Akkermansia muciniphila Amuc_1440 – Nitroreductase [B2UKY9]

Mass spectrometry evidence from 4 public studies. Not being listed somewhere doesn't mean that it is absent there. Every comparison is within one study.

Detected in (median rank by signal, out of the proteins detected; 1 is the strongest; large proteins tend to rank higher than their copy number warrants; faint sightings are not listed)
- cultured cells: #310 of 950 (2 studies, 180 to 450)
- feces (Mus musculus with Bacteroides caecimuris with Akkermansia muciniphila): #2200 of 3900 (1 study)

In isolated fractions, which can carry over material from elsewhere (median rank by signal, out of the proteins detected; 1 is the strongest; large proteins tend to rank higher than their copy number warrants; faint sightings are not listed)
- cultured cells, EV-free supernatant: #110 of 1000 (1 study)

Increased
- feces of gnotobiotic mice colonized with Bacteroides caecimuris | added Akkermansia muciniphila vs Bacteroides caecimuris alone, in control mice | quantified only in wild type, +Akkermansia (n=6)
- feces of gnotobiotic mice colonized with Bacteroides caecimuris | added Akkermansia muciniphila vs Bacteroides caecimuris alone, in Hsp60-deleted mice | quantified only in Hsp60 deletion, +Akkermansia (n=6)

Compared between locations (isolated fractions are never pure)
- secreted fractions of Akkermansia muciniphila culture medium | extracellular vesicles vs EV-free supernatant | 560-fold lower (n=3)